Ttpa (Alpha-tocopherol transfer protein) in Rattus norvegicus

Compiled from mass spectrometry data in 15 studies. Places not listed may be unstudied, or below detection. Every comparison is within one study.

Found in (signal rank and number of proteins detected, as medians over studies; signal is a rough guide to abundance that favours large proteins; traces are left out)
liver; #520 of 3300 (13 studies, middle half 480 to 750)
primary hepatocytes; #780 of 2200 (1 study)

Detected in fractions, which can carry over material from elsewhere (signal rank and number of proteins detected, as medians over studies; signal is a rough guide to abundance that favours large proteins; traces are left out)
liver, microsomes; #1400 of 5400 (1 study)

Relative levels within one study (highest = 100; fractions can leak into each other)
liver 100

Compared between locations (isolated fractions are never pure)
Rattus norvegicus; brain vs liver: quantified only in liver (n=3)
Rattus norvegicus; kidney vs liver: quantified only in liver (n=3)
Rattus norvegicus; liver vs brain: quantified only in liver (n=8, technical repeats)
Rattus norvegicus; testis vs liver, both fresh frozen: quantified only in liver frozen (n=4)
Rattus norvegicus; testis vs liver: quantified only in liver (n=3)